== Chlorocebus sabaeus XRCC1 X-ray repair cross complementing 1 ==

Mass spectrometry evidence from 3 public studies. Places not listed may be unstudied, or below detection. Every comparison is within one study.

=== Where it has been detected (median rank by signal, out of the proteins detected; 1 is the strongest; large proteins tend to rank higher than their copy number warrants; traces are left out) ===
• COS-7 cells: #2000 of 7900 (1 study)
• Vero E6 cells (Chlorocebus sabaeus with Severe acute respiratory syndrome coronavirus 2): #2300 of 5300 (2 studies, 1800 to 2800)
• Vero E6 cells: #2600 of 6100 (1 study)